# Gallus gallus NOM1 Nucleolar protein with MIF4G domain 1

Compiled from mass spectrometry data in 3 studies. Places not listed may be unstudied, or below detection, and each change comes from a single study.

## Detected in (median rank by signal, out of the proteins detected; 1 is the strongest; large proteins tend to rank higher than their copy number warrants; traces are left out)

DT40 cells  rank 2000 of 4100 (1 study)
bursa of Fabricius (Gallus gallus with Reticuloendotheliosis virus)  rank 3600 of 5600 (1 study)
chondrogenic micromass culture  rank 4000 of 5900 (1 study)

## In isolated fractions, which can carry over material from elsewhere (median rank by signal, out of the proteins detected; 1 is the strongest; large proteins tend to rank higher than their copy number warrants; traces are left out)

DT40 cells, chromatin  rank 1300 of 5700 (1 study)